## SPCC1672.01 (Probable histidinol-phosphatase), Schizosaccharomyces pombe

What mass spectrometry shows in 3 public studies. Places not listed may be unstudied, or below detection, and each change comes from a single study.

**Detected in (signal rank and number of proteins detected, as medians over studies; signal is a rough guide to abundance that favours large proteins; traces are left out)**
- cultured cells	rank 2100 of 3600 (1 study)

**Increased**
- phosphate-free medium for 8 h vs before starvation [Schizosaccharomyces pombe whole-cell lysates]: 1.4×
- phosphate-free medium for 12 h vs before starvation [Schizosaccharomyces pombe whole-cell lysates]: 1.5×
- phosphate-free medium for 24 h vs before starvation [Schizosaccharomyces pombe whole-cell lysates]: 1.7×
- phosphate starvation for 12 h vs phosphate-replete medium [culture medium of Schizosaccharomyces pombe cells grown in defined synthetic medium for 12 h]: 2.8× (n=3)